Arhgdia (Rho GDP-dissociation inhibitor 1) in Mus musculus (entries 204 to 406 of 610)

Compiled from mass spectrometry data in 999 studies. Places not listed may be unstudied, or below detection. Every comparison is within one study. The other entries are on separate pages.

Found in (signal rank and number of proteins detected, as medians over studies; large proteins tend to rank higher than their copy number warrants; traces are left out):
- ventral mesencephalon — #140 of 1500 (1 study)
- forepaw — #210 of 3500 (1 study)
- proximal colon — #280 of 5900 (1 study)
- femur — #220 of 3700 (2 studies, 130 to 320)
- kidney glomerulus — #340 of 8800 (1 study)
- bone marrow — #190 of 2600 (5 studies, 140 to 360)
- blastocyst — #240 of 4200 (5 studies, 76 to 380)
- submandibular gland — #230 of 3900 (1 study)
- metaphase II oocytes — #150 of 1600 (1 study)
- intestinal epithelial cells — #320 of 7300 (1 study)
- medial forebrain bundle — #140 of 1500 (1 study)
- adipose tissue — #300 of 6500 (1 study)
- neocortex — #270 of 5100 (1 study)
- nucleus accumbens — #160 of 1700 (4 studies, 140 to 240)
- small mesenteric artery — #120 of 1100 (1 study)
- ML-1 cells — #320 of 7000 (1 study)
- spinal cord stem cell cultures — #270 of 4900 (1 study)
- forebrain — #260 of 4700 (2 studies, 130 to 400)
- neural stem cells — #230 of 3600 (4 studies, 120 to 290)
- lymph node T cells — #320 of 7000 (1 study)
- cortex — #200 of 2500 (5 studies, 94 to 360)
- forebrain excitatory neurons — #270 of 4700 (1 study)
- TtT/GF cells — #170 of 2000 (1 study)
- spinal cord neural stem cells — #290 of 5400 (1 study)
- rectus femoris muscle — #200 of 2700 (1 study)
- back skin dermis — #170 of 1900 (1 study)
- Paneth cells (Mus musculus with Salmonella enterica) — #270 of 4600 (1 study)
- pelvis — #310 of 6100 (1 study)
- skin — #210 of 2600 (4 studies, 160 to 540)
- primary myoblasts — #290 of 5000 (2 studies, 140 to 440)
- MC3T3 cells — #89 of 480 (1 study)
- PMJ2-R cells — #78 of 370 (1 study)
- lung endothelial cells — #120 of 900 (1 study)
- kidney cortex — #170 of 1700 (2 studies, 79 to 260)
- ileum — #160 of 1600 (3 studies, 55 to 240)
- kidney — #290 of 4800 (28 studies, middle half 190 to 380)
- cerebellum — #250 of 3500 (12 studies, middle half 140 to 320)
- hippocampal graft (Homo sapiens with Mus musculus) — #380 of 7600 (1 study)
- embryonic stem cells — #300 of 4900 (26 studies, middle half 230 to 530)
- intestinal organoids — #290 of 4600 (3 studies, 160 to 320)
- Paneth cells — #290 of 4600 (1 study)
- medial prefrontal cortex — #220 of 2400 (1 study)
- B16 cells — #330 of 5600 (1 study)
- bronchoalveolar lavage fluid — #150 of 1100 (3 studies, 61 to 430)
- soleus muscle — #270 of 3500 (8 studies, middle half 190 to 350)
- superior mesenteric artery — #230 of 2400 (1 study)
- caudate putamen — #180 of 1500 (1 study)
- intestine — #360 of 6000 (4 studies, 270 to 790)
- thalamus — #340 of 5200 (2 studies, 190 to 480)
- lung tumor — #330 of 5000 (2 studies, 230 to 440)
- pancreas — #330 of 4800 (4 studies, 220 to 470)
- mIMCD-3 cells — #340 of 5100 (2 studies, 310 to 360)
- prefrontal cortex — #360 of 5600 (4 studies, 260 to 940)
- renal proximal tubule cells — #220 of 2000 (1 study)
- pancreatic beta cells — #250 of 2700 (2 studies, 98 to 410)
- aortic arch — #200 of 1700 (3 studies, 180 to 230)
- kidney medullary cells — #320 of 4200 (1 study)
- diaphragm — #390 of 6100 (1 study)
- EpH4 cells — #210 of 1800 (1 study)
- bone marrow-derived dendritic cells (Mus musculus with Murine coronavirus) — #260 of 2600 (1 study)
- full-grown oocytes — #290 of 3200 (2 studies, 140 to 440)
- fibroblasts — #410 of 6400 (2 studies, 160 to 670)
- oocytes — #230 of 2000 (7 studies, 55 to 890)
- brown adipose tissue — #320 of 3800 (12 studies, middle half 290 to 540)
- colon tuft cells — #150 of 830 (1 study)
- induced regulatory T cells — #320 of 3800 (1 study)
- Hoxb8-FL cells — #270 of 2600 (1 study)
- middle cerebral artery — #170 of 1100 (1 study)
- Purkinje cells — #280 of 2600 (1 study)
- hematopoietic stem cells — #210 of 1500 (3 studies, 110 to 450)
- small intestine epithelium — #350 of 4200 (2 studies, 170 to 530)
- hippocampal slice culture — #230 of 1800 (1 study)
- motor cortex — #250 of 2100 (1 study)
- cultured hippocampal neurons — #380 of 4400 (1 study)
- lymph node fibroblastic reticular cells — #300 of 2800 (1 study)
- ventral tegmental area — #330 of 3200 (1 study)
- Y1 cells — #340 of 3400 (1 study)
- activated CD4+ T cells — #400 of 4600 (2 studies, 340 to 460)
- left ventricle — #410 of 4700 (6 studies, 280 to 630)
- right ventricle — #410 of 4800 (4 studies, 350 to 630)
- seminal vesicle — #140 of 560 (1 study)
- lung fibroblasts — #500 of 7100 (1 study)
- testis — #410 of 4800 (10 studies, middle half 280 to 560)
- muscle satellite cells — #310 of 2700 (1 study)
- B cells — #470 of 6000 (3 studies, 80 to 540)
- right atrium — #450 of 5500 (2 studies, 280 to 620)
- lens — #340 of 3100 (2 studies, 220 to 460)
- pulmonary artery smooth muscle cells — #290 of 2200 (1 study)
- NSC-34 cells — #490 of 6300 (1 study)
- ileum (Mus musculus with Schistosoma mansoni) — #200 of 1100 (1 study)
- skeletal muscle — #340 of 3000 (18 studies, middle half 280 to 500)
- synovial fluid — #280 of 2000 (1 study)
- left atrium — #460 of 5300 (2 studies, 320 to 610)
- heart infarct border zone — #340 of 2900 (1 study)
- hepatocellular carcinoma tumor — #210 of 1100 (1 study)
- neural progenitor cells — #320 of 2400 (3 studies, 300 to 360)
- frontal cortex — #430 of 4200 (3 studies, 110 to 460)
- dentate gyrus — #410 of 3800 (2 studies, 330 to 490)
- colon absorptive progenitor cells — #270 of 1600 (1 study)
- neural retina — #530 of 6200 (2 studies, 340 to 720)
- colon crypt stem cells — #270 of 1600 (1 study)
- germinal vesicle oocytes — #410 of 3800 (2 studies, 110 to 720)
- tear fluid — #250 of 1300 (2 studies, 200 to 290)
- gastrocnemius muscle — #360 of 2700 (7 studies, 130 to 800)
- heart — #400 of 3400 (38 studies, middle half 280 to 570)
- gastric epithelial cells — #460 of 4400 (1 study)
- colon secretory progenitor cells — #240 of 1100 (1 study)
- naive CD4+ T cells — #410 of 3500 (4 studies, 71 to 900)
- trachea — #250 of 1300 (1 study)
- cardiac endothelial cells — #330 of 2100 (1 study)
- colon enterocytes — #280 of 1500 (1 study)
- muscle — #430 of 3500 (3 studies, 410 to 860)
- cortical neurons (Mus musculus with West Nile virus) — #500 of 4800 (1 study)
- Renca cells — #220 of 920 (1 study)
- retina — #460 of 3800 (14 studies, middle half 390 to 710)
- heart left ventricle — #410 of 2900 (7 studies, 140 to 1100)
- spermatogonia — #590 of 5900 (2 studies, 580 to 610)
- flexor digitorum brevis muscle — #320 of 1700 (1 study)
- triceps brachii muscle — #360 of 2000 (1 study)
- lens fiber cells — #400 of 2300 (1 study)
- LLC cells — #610 of 5500 (1 study)
- quadriceps muscle — #470 of 3100 (3 studies, 310 to 640)
- humerus — #130 of 240 (1 study)
- gonadal white adipose tissue — #280 of 1000 (1 study)
- amniotic fluid — #200 of 530 (1 study)
- kidney tubules — #680 of 6100 (2 studies, 640 to 730)
- periodontal ligament — #200 of 500 (1 study)
- liver — #610 of 4500 (95 studies, middle half 490 to 840)
- skeletal muscle endothelial cells — #260 of 810 (1 study)
- mini-oocytes — #720 of 6000 (1 study)
- alveolar type 2 cells — #570 of 3700 (1 study)
- extensor digitorum longus muscle — #550 of 3400 (2 studies, 410 to 700)
- muscle-tendon junction — #560 of 3400 (1 study)
- sperm — #620 of 4200 (3 studies, 400 to 870)
- colon (Mus musculus with Citrobacter rodentium) — #660 of 4700 (1 study)
- KPK cells — #590 of 3700 (1 study)
- lacrimal gland — #380 of 1500 (1 study)
- MIN6 cells — #740 of 5600 (2 studies, 560 to 920)
- heart endothelial cells — #280 of 820 (1 study)
- ascites — #380 of 1500 (2 studies, 350 to 410)
- carotid artery — #170 of 300 (1 study)
- feces (microbial community with Mus musculus) — #230 of 530 (2 studies, 190 to 270)
- tibialis anterior muscle — #440 of 1900 (4 studies, 160 to 720)
- blood plasma (Mus musculus with Candida albicans) — #220 of 450 (1 study)
- cerebrospinal fluid — #340 of 1100 (7 studies, 200 to 500)
- myeloid-derived suppressor cells — #190 of 340 (1 study)
- urine — #270 of 640 (3 studies, 240 to 350)
- brain interstitial fluid — #250 of 510 (1 study)
- cardiomyocytes — #430 of 1600 (4 studies, 410 to 600)
- round spermatids — #890 of 6100 (2 studies, 230 to 1500)
- embryonic heart ventricle — #250 of 500 (1 study)
- spermatocytes — #1000 of 7000 (1 study)
- colon epithelial cells — #830 of 4700 (5 studies, 53 to 1200)
- cornea — #420 of 1000 (2 studies, 350 to 480)
- primary hepatocytes — #940 of 4900 (2 studies, 520 to 1400)
- blood plasma — #440 of 1000 (6 studies, 170 to 730)
- embryo head — #1200 of 7400 (1 study)
- mammary xenograft tumor (Homo sapiens with Mus musculus) — #1300 of 8100 (1 study)
- tendon — #820 of 3000 (2 studies, 540 to 1100)
- hepatocytes — #1300 of 5300 (4 studies, 1100 to 1600)
- cornea (Mus musculus with Homo sapiens) — #500 of 830 (1 study)
- cortical projection neurons — #680 of 1400 (1 study)
- skeletal muscle fibers — #770 of 1700 (2 studies, 750 to 790)
- intestinal crypts — #1200 of 3800 (2 studies, 630 to 1700)
- reticulocytes — #930 of 2000 (1 study)
- B16-F10 cells — #1800 of 7400 (1 study)
- type II pneumocytes — #850 of 1600 (1 study)
- cecal submucosal edema — #960 of 2100 (1 study)
- KP-1 cells — #1300 of 3600 (1 study)
- cecal contents (microbial community with Mus musculus) — #970 of 1800 (1 study)
- cerebral microvessels — #1200 of 2300 (1 study)
- colon epithelium (Mus musculus with Citrobacter rodentium) — #3100 of 6300 (1 study)

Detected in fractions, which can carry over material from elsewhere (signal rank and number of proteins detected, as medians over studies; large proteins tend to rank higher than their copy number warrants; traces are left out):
- dental epithelium, nucleus — #17 of 2000 (1 study)
- bone marrow, cytoplasm — #35 of 7300 (1 study)
- cortical neuron neurites, neurites — #35 of 4500 (1 study)
- mesothelial cells, cytosol — #34 of 4200 (1 study)
- brain microvessels, microvascular fragments — #52 of 9100 (1 study)
- cortical cultures, culture medium (Mus musculus with Human alphaherpesvirus 1) — #33 of 2600 (1 study)
- cortical neuron soma, soma — #53 of 5800 (1 study)
- cancer-associated fibroblasts, culture medium — #43 of 3400 (1 study)
- gonadal white adipocytes, culture medium — #65 of 6900 (1 study)
- cortical cultures, culture medium — #42 of 2500 (1 study)
- dental epithelium, cytoplasm — #26 of 790 (1 study)
- C2C12 cells, cytoplasm — #80 of 6900 (1 study)
- embryonic fibroblasts, cytoplasm — #44 of 2000 (1 study)
- cytotoxic T cells, culture medium — #32 of 1000 (1 study)
- cerebral cortex, cytosol — #93 of 8200 (1 study)
- hippocampus, cytosol — #92 of 7800 (1 study)
- bone marrow neutrophils, neutrophil extracellular traps — #74 of 4600 (1 study)
- bone marrow neutrophils, neutrophil extracellular traps (Mus musculus with SFTS virus) — #71 of 4200 (1 study)
- small intestinal epithelial cells, cytosol — #88 of 4900 (1 study)
- hepatic stellate cells, cytosol — #72 of 3100 (1 study)
- bone marrow-derived macrophages, culture medium — #47 of 1200 (1 study)
- embryonic fibroblasts, culture medium — #71 of 2300 (2 studies, 61 to 81)
- fibroblasts, culture medium — #66 of 1900 (2 studies, 20 to 110)
- hippocampus, soluble fraction — #60 of 1500 (1 study)
- embryonic stem cells, cytosol — #99 of 3300 (1 study)
- Melan-a cells, culture medium — #54 of 850 (1 study)
- Tm1 cells, culture medium — #58 of 940 (1 study)
- 9091 pancreatic cancer cells, culture medium — #100 of 2700 (1 study)
- MIN6 cells, culture medium — #68 of 1100 (1 study)
- MC38 cells, culture medium — #87 of 1800 (1 study)
- spleen macrophages, culture medium — #35 of 280 (1 study)